# Histidine triad nucleotide-binding protein 1 (HINT1), Macaca mulatta

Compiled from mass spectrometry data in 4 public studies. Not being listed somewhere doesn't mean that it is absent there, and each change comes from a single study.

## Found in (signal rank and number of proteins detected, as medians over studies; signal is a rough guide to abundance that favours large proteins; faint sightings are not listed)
- dorsolateral prefrontal cortex: rank 110 of 1100 (1 study)
- entorhinal cortex: rank 130 of 1300 (1 study)
- primary visual cortex: rank 140 of 1200 (1 study)
- pituitary gland: rank 640 of 7200 (1 study)
- spleen: rank 700 of 6400 (1 study)
- frontal pole: rank 700 of 6000 (1 study)
- pancreas: rank 660 of 5300 (1 study)
- uterus: rank 630 of 4800 (1 study)
- facial skin: rank 590 of 3400 (1 study)
- hypothalamus: rank 800 of 6100 (1 study)
- femoral artery: rank 620 of 3500 (1 study)
- heart: rank 660 of 3300 (1 study)
- skeletal muscle: rank 520 of 2000 (1 study)
- fallopian tube: rank 940 of 6400 (1 study)
- lung: rank 940 of 6200 (1 study)
- ovary: rank 800 of 4400 (1 study)
- superior temporal gyrus: rank 960 of 6000 (1 study)
- ileocecum: rank 970 of 5300 (1 study)
- hippocampus: rank 1000 of 5800 (1 study)
- carotid artery: rank 930 of 4500 (1 study)
- femoral vein: rank 840 of 3300 (1 study)
- skin of back: rank 1100 of 5300 (1 study)
- duodenum: rank 1200 of 5900 (1 study)
- supramarginal gyrus: rank 1200 of 6200 (1 study)
- liver: rank 1100 of 4900 (1 study)
- thymus: rank 1300 of 6800 (1 study)
- adrenal gland: rank 1400 of 7100 (1 study)
- seminal plasma: rank 720 of 1600 (1 study)
- thyroid gland: rank 1200 of 5000 (1 study)
- cecum: rank 1400 of 6500 (1 study)
- aortic arch: rank 1300 of 4800 (1 study)
- stomach: rank 1600 of 6600 (1 study)
- kidney: rank 1700 of 5900 (1 study)

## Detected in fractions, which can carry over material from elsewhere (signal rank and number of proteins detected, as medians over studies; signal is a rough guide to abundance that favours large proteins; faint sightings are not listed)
- prefrontal cortex, heat-stable fraction: rank 52 of 1200 (1 study)